## Reticulocalbin-2 (Rcn2) in Mus musculus [Q8BP92] (entries 1 to 208 of 417)

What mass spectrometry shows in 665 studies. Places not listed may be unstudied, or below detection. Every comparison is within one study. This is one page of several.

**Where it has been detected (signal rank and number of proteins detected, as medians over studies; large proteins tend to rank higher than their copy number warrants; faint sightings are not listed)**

KP-1 cells: no. 180 of 3600 (1 study)
cortical GFP-negative cells: no. 220 of 3900 (2 studies, 160 to 280)
lung fibroblasts: no. 340 of 7100 (1 study)
orthotopic ovarian tumor: no. 130 of 930 (1 study)
cortical astrocytes: no. 320 of 3900 (2 studies, 170 to 460)
prostate: no. 320 of 3100 (2 studies, 300 to 340)
calvarial osteoblasts: no. 410 of 4800 (1 study)
round spermatids: no. 430 of 5200 (1 study)
cardiac endothelial cells: no. 280 of 2100 (1 study)
embryo head: no. 560 of 7400 (1 study)
cortico-hippocampal neurons: no. 410 of 3800 (1 study)
brain endothelial cells: no. 430 of 3700 (6 studies, 210 to 950)
aortic arch: no. 330 of 1700 (1 study)
skin fibroblasts: no. 600 of 5400 (1 study)
Renca cells: no. 270 of 920 (1 study)
renal proximal tubule cells: no. 400 of 2000 (1 study)
granulosa cells: no. 510 of 3200 (1 study)
podocytes: no. 670 of 5500 (2 studies, 590 to 760)
mixed forebrain culture: no. 540 of 3300 (1 study)
cortical neurons (Mus musculus with West Nile virus): no. 670 of 4800 (1 study)
olfactory bulb: no. 590 of 3600 (3 studies, 540 to 1000)
oocytes and preimplantation embryos: no. 500 of 2600 (1 study)
GT1-7 cells: no. 620 of 3700 (1 study)
sublingual gland: no. 640 of 3900 (1 study)
pancreatic islets: no. 780 of 5700 (6 studies, 270 to 1500)
liver sinusoidal endothelial cells: no. 850 of 6500 (1 study)
thalamus: no. 760 of 5200 (2 studies, 750 to 780)
posterior presomitic mesoderm: no. 920 of 7400 (1 study)
retinal progenitor cells: no. 740 of 4700 (1 study)
astrocytes: no. 900 of 6800 (2 studies, 170 to 1600)
brainstem: no. 770 of 5000 (2 studies, 630 to 910)
Pfa1 cells: no. 700 of 4100 (1 study)
forebrain: no. 760 of 4700 (2 studies, 640 to 900)
pulmonary artery smooth muscle cells: no. 530 of 2200 (1 study)
embryonic cerebral cortex: no. 880 of 6200 (2 studies, 780 to 990)
bEnd.3 cells: no. 820 of 5300 (2 studies, 770 to 880)
pericytes: no. 800 of 5000 (1 study)
fibroblasts: no. 910 of 6400 (2 studies, 840 to 980)
retina: no. 770 of 4400 (13 studies, middle half 680 to 1300)
full-grown oocytes: no. 550 of 2200 (1 study)
testis: no. 900 of 5500 (8 studies, middle half 590 to 1200)
anterior presomitic mesoderm: no. 1100 of 7500 (1 study)
embryonic fibroblasts: no. 850 of 4800 (26 studies, middle half 560 to 1500)
cerebral microvessels: no. 590 of 2300 (1 study)
pancreatic cancer cells: no. 1100 of 7100 (1 study)
epididymal white adipose tissue: no. 870 of 4800 (5 studies, 770 to 1500)
diaphragm: no. 990 of 6100 (1 study)
colon epithelium (Mus musculus with Citrobacter rodentium): no. 1000 of 6300 (1 study)
neural retina: no. 1000 of 6200 (2 studies, 1000 to 1100)
circle of Willis: no. 840 of 4000 (1 study)
1-cell embryo: no. 660 of 2500 (1 study)
neocortex: no. 960 of 5100 (1 study)
neural stem cells: no. 810 of 3600 (4 studies, 290 to 1100)
C2C12 myoblasts: no. 560 of 1700 (1 study)
hypothalamus: no. 980 of 5000 (8 studies, middle half 930 to 1000)
somites: no. 1200 of 7500 (1 study)
primary myoblasts: no. 1000 of 5000 (2 studies, 680 to 1300)
gonadal white adipocytes: no. 1300 of 7600 (1 study)
mesangial cells: no. 860 of 3500 (1 study)
hippocampal neurons: no. 1300 of 7300 (2 studies, 1200 to 1400)
cardiac outflow tract: no. 1200 of 6200 (1 study)
lymph node fibroblastic reticular cells: no. 800 of 2800 (1 study)
RAW264.7 cells: no. 960 of 3800 (6 studies, 350 to 3100)
tenocytes: no. 1200 of 6200 (1 study)
spinal cord neural stem cells: no. 1200 of 5400 (1 study)
muscle: no. 940 of 3500 (2 studies, 900 to 980)
MutuDC cells: no. 1300 of 6400 (1 study)
macrophages: no. 1200 of 5500 (2 studies, 890 to 1500)
trachea: no. 570 of 1300 (1 study)
LM3 cells: no. 1200 of 5800 (1 study)
cortical projection neurons: no. 620 of 1400 (1 study)
neural progenitor cells: no. 790 of 2400 (3 studies, 280 to 2200)
Neuro-2a cells: no. 1400 of 6900 (3 studies, 930 to 2000)
gonadal white adipose tissue: no. 540 of 1000 (1 study)
mast cells: no. 1300 of 6600 (1 study)
lung endothelial cells: no. 500 of 900 (1 study)
KPK cells: no. 1000 of 3700 (1 study)
NCU10K cells: no. 1000 of 3600 (1 study)
liver-recruited macrophages: no. 1200 of 4600 (1 study)
Y1 cells: no. 1000 of 3400 (1 study)
spinal cord stem cell cultures: no. 1200 of 4900 (1 study)
iKras PDAC cells: no. 1200 of 5100 (1 study)
ventral mesencephalon: no. 670 of 1500 (1 study)
B16 cells: no. 1300 of 5600 (1 study)
oocytes: no. 1000 of 3600 (5 studies, 1000 to 2400)
ventral tegmental area: no. 1000 of 3200 (1 study)
spinal cord: no. 1000 of 3300 (5 studies, 500 to 1200)
lung: no. 1400 of 6000 (16 studies, middle half 1200 to 1800)
cortical cultures: no. 910 of 2700 (2 studies, 280 to 1500)
cortical neurons: no. 1200 of 4900 (9 studies, middle half 930 to 1900)
cerebral cortex: no. 1200 of 4800 (14 studies, middle half 900 to 1400)
glomerular endothelial cells: no. 1100 of 4000 (1 study)
cultured microglia: no. 1500 of 7000 (1 study)
cochlea: no. 650 of 1300 (1 study)
cultured hippocampal neurons: no. 1200 of 4400 (1 study)
colon epithelial cells: no. 1200 of 4700 (5 studies, 950 to 1900)
small mesenteric artery: no. 600 of 1100 (1 study)
BV-2 cells: no. 1500 of 6200 (3 studies, 1400 to 2600)
quadriceps muscle: no. 1000 of 3100 (3 studies, 870 to 2000)
forebrain excitatory neurons: no. 1300 of 4700 (1 study)
fetal liver HSPCs: no. 1100 of 3300 (1 study)
brain: no. 1300 of 4700 (44 studies, middle half 890 to 1600)
hippocampal CA pyramidal cell layer: no. 1200 of 3800 (1 study)
cortex: no. 1100 of 3400 (4 studies, 600 to 3800)
mIMCD-3 cells: no. 1400 of 5100 (2 studies, 940 to 1800)
ML-1 cells: no. 1600 of 7000 (1 study)
liver endothelial cells: no. 1200 of 4100 (1 study)
NSC-34 cells: no. 1500 of 6300 (1 study)
Hepa 1-6 cells: no. 1500 of 6100 (2 studies, 1000 to 2000)
medial forebrain bundle: no. 750 of 1500 (1 study)
NIH-3T3 cells: no. 1400 of 4900 (7 studies, 660 to 1800)
prefrontal cortex: no. 1500 of 5600 (4 studies, 880 to 3000)
lens: no. 1100 of 3100 (2 studies, 820 to 1400)
forepaw: no. 1200 of 3500 (1 study)
hippocampal slice culture: no. 830 of 1800 (1 study)
MIN6 cells: no. 1500 of 5600 (2 studies, 1100 to 1900)
hippocampus: no. 1300 of 4200 (41 studies, middle half 1000 to 1800)
C2C12 myotubes: no. 1200 of 3700 (4 studies, 920 to 1900)
nucleus accumbens: no. 880 of 1900 (3 studies, 810 to 1600)
alveolar type 2 cells: no. 1200 of 3700 (1 study)
microglia: no. 1600 of 6100 (8 studies, middle half 1000 to 2000)
N9 microglia: no. 1600 of 6300 (1 study)
dentate gyrus granule cell layer: no. 1300 of 3700 (1 study)
muscle stem cells: no. 1600 of 5900 (2 studies, 1100 to 2000)
middle cerebral artery: no. 680 of 1100 (1 study)
hematopoietic stem cells: no. 810 of 1500 (3 studies, 400 to 4600)
intestinal smooth muscle: no. 640 of 960 (1 study)
hematopoietic progenitor cells: no. 1700 of 6600 (1 study)
lens fiber cells: no. 1000 of 2400 (1 study)
Pfa1 embryonic fibroblasts: no. 1100 of 2800 (1 study)
2-cell embryo: no. 1000 of 2200 (1 study)
peritoneal mast cells: no. 1500 of 4700 (1 study)
aorta: no. 1100 of 2800 (6 studies, 520 to 1500)
ovary: no. 1800 of 6900 (2 studies, 1700 to 1900)
LSK hematopoietic stem and progenitor cells: no. 840 of 1500 (1 study)
kidney glomerulus: no. 2000 of 8800 (1 study)
skin: no. 1100 of 2700 (3 studies, 1100 to 3300)
T cells: no. 1700 of 6100 (3 studies, 1600 to 2000)
3T3-L1 adipocytes: no. 1200 of 3000 (1 study)
B16-F10 cells: no. 1900 of 7400 (1 study)
pancreatic epithelial cells: no. 1600 of 5400 (1 study)
striatum: no. 1700 of 5400 (8 studies, middle half 1200 to 2200)
dorsal root ganglion: no. 2000 of 7900 (3 studies, 840 to 2200)
cerebrospinal fluid: no. 1000 of 1900 (3 studies, 850 to 1300)
Hoxb8-FL cells: no. 1200 of 2600 (1 study)
cerebellum: no. 1500 of 4500 (10 studies, middle half 1000 to 2100)
spinal cord macrophages: no. 2100 of 8400 (1 study)
small cell lung cancer cells: no. 1700 of 5700 (1 study)
lung adenocarcinoma cells: no. 1700 of 5500 (1 study)
neuroblastoma tumor: no. 2100 of 8200 (2 studies, 1300 to 2900)
LLC cells: no. 1700 of 5500 (1 study)
gastrocnemius muscle: no. 1400 of 3400 (5 studies, 1200 to 2000)
submandibular gland: no. 1500 of 3900 (1 study)
suprachiasmatic nucleus: no. 930 of 1500 (1 study)
spleen T cells: no. 1400 of 3300 (1 study)
tendon: no. 1500 of 3600 (1 study)
sperm: no. 1600 of 4200 (3 studies, 290 to 1700)
tail tendon: no. 1200 of 2300 (1 study)
cortical cultures (Mus musculus with Human alphaherpesvirus 1): no. 1600 of 4100 (1 study)
B cells: no. 1900 of 6000 (3 studies, 1700 to 2200)
E0771 cells: no. 1900 of 6000 (1 study)
caudate putamen: no. 960 of 1500 (1 study)
activated splenocytes: no. 1800 of 5000 (1 study)
CD4+ T cells: no. 2100 of 6600 (8 studies, middle half 1900 to 2700)
γδT17 cells: no. 2000 of 6100 (1 study)
colon: no. 1800 of 4800 (7 studies, 830 to 2600)
kidney medullary cells: no. 1700 of 4200 (1 study)
proximal colon: no. 2000 of 5900 (1 study)
peritoneal exudate cells: no. 1800 of 4700 (1 study)
pre-B cells: no. 1400 of 3000 (2 studies, 1400 to 1500)
spleen B cells: no. 2000 of 5900 (2 studies, 1900 to 2100)
CLU177 cells: no. 1700 of 4100 (1 study)
dorsal root ganglion macrophages: no. 1100 of 1900 (1 study)
intestine: no. 2400 of 7800 (2 studies, 1700 to 3000)
cancer-associated fibroblasts: no. 2000 of 5500 (1 study)
reprogrammed hepatocytes: no. 1700 of 3800 (1 study)
back skin: no. 1600 of 3600 (1 study)
tibialis anterior muscle: no. 1200 of 2000 (3 studies, 670 to 1500)
bone marrow-derived dendritic cells: no. 1500 of 3200 (1 study)
bone marrow-derived macrophages: no. 2000 of 5600 (10 studies, middle half 1300 to 2400)
lung tumor: no. 1900 of 5000 (2 studies, 1600 to 2200)
distal colon: no. 2100 of 6000 (1 study)
sciatic nerve: no. 2200 of 6400 (5 studies, 490 to 4700)
soleus muscle: no. 1900 of 4800 (5 studies, 520 to 3100)
blood progenitor cells: no. 2500 of 8300 (1 study)
spleen: no. 2400 of 7500 (9 studies, middle half 1900 to 3500)
activated T cells: no. 1300 of 2300 (1 study)
Hoxb8-derived macrophages: no. 2000 of 5100 (2 studies, 1300 to 2600)
right atrium: no. 2100 of 5500 (1 study)
preMegE bone marrow progenitors: no. 1800 of 4200 (1 study)
hepatoma cells: no. 2600 of 8600 (1 study)
ileum: no. 2200 of 6100 (1 study)
skeletal muscle: no. 1700 of 3700 (11 studies, middle half 1000 to 2100)
primary neurons: no. 2700 of 9200 (1 study)
head: no. 2200 of 5800 (1 study)
thoracic aorta: no. 1900 of 4400 (2 studies, 400 to 3400)
muscle satellite cells: no. 1500 of 2700 (1 study)
MEF cells: no. 2100 of 5100 (1 study)
Ba/F3 cells: no. 2000 of 4900 (3 studies, 1700 to 3100)
motor cortex: no. 1300 of 2100 (1 study)
peritoneal macrophages: no. 2400 of 6800 (1 study)
jejunum: no. 2400 of 6700 (2 studies, 2300 to 2500)
CD8+ T cells: no. 2400 of 6600 (14 studies, middle half 2000 to 3100)
RAW264.7 cells (Mus musculus with Streptococcus suis): no. 1600 of 2800 (1 study)
skeletal muscle fibers: no. 1300 of 1800 (1 study)
hepatocytes: no. 2100 of 5300 (2 studies, 1100 to 3200)
glomeruli: no. 2900 of 9700 (1 study)
intestinal epithelial cells: no. 2500 of 7300 (1 study)